LHS1 (Hsp70 family chaperone), Candida albicans [A0A1D8PGU0]

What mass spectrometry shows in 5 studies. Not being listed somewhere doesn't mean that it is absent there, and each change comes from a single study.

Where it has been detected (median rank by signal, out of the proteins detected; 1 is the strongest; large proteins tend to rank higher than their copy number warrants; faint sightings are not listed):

cultured cells | rank 830 of 3600 (3 studies, 710 to 1400)
bone marrow-derived macrophages (Mus musculus with Candida albicans) | rank 2700 of 9300 (1 study)

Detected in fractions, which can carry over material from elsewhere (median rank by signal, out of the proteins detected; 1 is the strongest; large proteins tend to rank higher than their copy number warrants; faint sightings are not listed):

cultured cells, mitochondria | rank 340 of 2000 (1 study)

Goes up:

Candida albicans SC5314 cells | Lee medium vs YNB minimal medium | 2.2-fold (n=4)